**nhaB (Na(+)/H(+) antiporter NhaB) in Pseudomonas aeruginosa**

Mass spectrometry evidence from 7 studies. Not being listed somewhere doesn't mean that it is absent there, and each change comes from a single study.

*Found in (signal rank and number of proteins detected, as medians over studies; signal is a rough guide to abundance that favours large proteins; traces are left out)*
  cultured cells (Pseudomonas aeruginosa with Pseudomonas phage WCHPA-P1) [rank 820 of 3400 (1 study)]
  cultured cells [rank 2000 of 3400 (4 studies, 970 to 2800)]

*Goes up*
  Pseudomonas aeruginosa clinical isolate LESB58 grown in cation-adjusted Mueller-Hinton broth | carbenicillin (4 h) vs untreated 4 h control | 2.3x (n=4)

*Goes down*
  Pseudomonas aeruginosa PAO1 cells | 10 µM D3 vs DMSO | 1.6x (n=4)